Title: KAE1, tRNA N6-adenosine threonylcarbamoyltransferase, Saccharomyces cerevisiae

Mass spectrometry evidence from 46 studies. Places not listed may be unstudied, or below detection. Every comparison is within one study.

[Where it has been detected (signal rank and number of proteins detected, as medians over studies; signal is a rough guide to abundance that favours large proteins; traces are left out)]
• cultured cells — no. 1800 of 3700 (45 studies, middle half 1300 to 2100)

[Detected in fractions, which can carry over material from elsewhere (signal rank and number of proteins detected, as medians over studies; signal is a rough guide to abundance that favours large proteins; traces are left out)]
• cultured cells, cytosol — no. 400 of 2600 (1 study)

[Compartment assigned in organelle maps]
• nucleus — yeast cells

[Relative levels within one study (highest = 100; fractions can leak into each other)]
• fractions of cultured cells: cytosol 100, 1,000 g pellet 11, 6,000 g pellet 10, 24,000 g pellet 8, down to 78,000 g pellet 4

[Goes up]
• nitrogen limitation (C/N 30) vs carbon limitation — Saccharomyces cerevisiae chemostat cultures at dilution rate 0.2 per hour — 1.4× (n=2)
• nitrogen limitation (C/N 50) vs carbon limitation — Saccharomyces cerevisiae chemostat cultures at dilution rate 0.2 per hour — 1.7× (n=2)
• nitrogen limitation (C/N 115) vs carbon limitation — Saccharomyces cerevisiae chemostat cultures at dilution rate 0.2 per hour — 1.9× (n=2)
• desiccated and rehydrated soluble fraction vs total lysate — clarified lysate of Saccharomyces cerevisiae BY4742 cells from log-phase culture — 1.7× (n=3)

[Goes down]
• 42 °C for 60 min vs 25 °C, Hsf1-depleted Msn2/4-deleted cells — Saccharomyces cerevisiae cells — 2× (n=3)